**MACF1 – Microtubule actin crosslinking factor 1, Sus scrofa**

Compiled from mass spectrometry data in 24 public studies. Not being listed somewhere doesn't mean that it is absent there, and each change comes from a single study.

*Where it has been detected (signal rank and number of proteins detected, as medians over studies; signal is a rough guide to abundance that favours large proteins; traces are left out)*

• anterior pituitary cells [#65 of 6400 (1 study)]
• endometrium [#98 of 5100 (1 study)]
• lung upper lobe [#110 of 2900 (1 study)]
• lung lower lobe [#120 of 3200 (1 study)]
• caudate nucleus [#390 of 5100 (1 study)]
• cerebral cortex [#440 of 4600 (1 study)]
• left ventricle [#520 of 5000 (1 study)]
• right atrium [#570 of 5200 (1 study)]
• right ventricle [#580 of 5000 (1 study)]
• left atrium [#620 of 5200 (1 study)]
• lung [#510 of 2800 (2 studies, 290 to 730)]
• lung [#670 of 4200 (2 studies, 270 to 1100)]
• granulosa cells [#660 of 3700 (2 studies, 19 to 1300)]
• heart [#770 of 2400 (1 study)]
• pancreatic ductal organoids [#1500 of 8300 (1 study)]
• glomerulus [#660 of 1400 (1 study)]
• kidney [#1100 of 3300 (1 study)]
• IPEC-J2 cells [#1100 of 2000 (1 study)]
• peripheral blood mononuclear cells [#1400 of 2800 (1 study)]
• breast [#1300 of 2200 (1 study)]
• liver [#2100 of 5600 (1 study)]
• pancreas [#2300 of 6500 (2 studies, 1400 to 3300)]
• IPEC-J2 cells (Sus scrofa with Salmonella enterica) [#1400 of 2100 (1 study)]
• heart left ventricle [#2300 of 3500 (1 study)]
• proximal colon [#2400 of 3500 (1 study)]

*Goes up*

• skeletal muscle (tibialis cranialis) of 3.5-month-old pigs | Duchenne muscular dystrophy model (DMD exon 52 deletion) vs wild type | quantified only in DMD (n=3)